## prmt-9 – PRotein arginine MethylTransferase, Caenorhabditis elegans

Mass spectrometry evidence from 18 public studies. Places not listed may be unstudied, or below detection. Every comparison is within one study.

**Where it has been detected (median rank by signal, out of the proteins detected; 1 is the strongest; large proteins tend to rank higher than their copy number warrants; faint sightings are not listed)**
* embryo: rank 470 of 1900 (1 study)
* whole animal: rank 1900 of 4700 (4 studies, 1500 to 2500)
* whole body: rank 2200 of 5100 (3 studies, 360 to 2300)
* whole organism: rank 2100 of 4800 (4 studies, 2100 to 2300)
* young adult: rank 2400 of 5200 (2 studies, 1900 to 2900)

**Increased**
* insoluble fraction of lysate from non-synchronized hsp-17 deletion Caenorhabditis elegans heated at 37 °C | added Sip1 vs no added chaperone | 2.2× (n=4)

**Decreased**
* whole L1 larvae of Caenorhabditis elegans (wild type N2) | UV-B (60 mJ/cm2, 6 h) vs mock treatment | 1.6× (n=5)
* soluble fraction of lysate from non-synchronized hsp-17 deletion Caenorhabditis elegans heated at 37 °C | added Sip1 vs no added chaperone | 1.6× (n=4)
* whole adult C. elegans worms | daf-2(e1370) vs wild type, both at day 15 of adulthood | 1.9× (n=4)

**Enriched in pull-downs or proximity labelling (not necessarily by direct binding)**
* GFP-Trap pull-downs from Caenorhabditis elegans | GCN-1 pull-down vs N2 control | 3.3× (n=3)
* antiserum co-immunoprecipitations from lysate of mixed-stage Caenorhabditis elegans worms | Sip1 pull-down vs pre-immune serum control, at 37 °C | 2.9× (n=3)
* antiserum co-immunoprecipitations from lysate of mixed-stage Caenorhabditis elegans worms | Hsp16.2 pull-down vs pre-immune serum control, at 37 °C | 5× (n=3)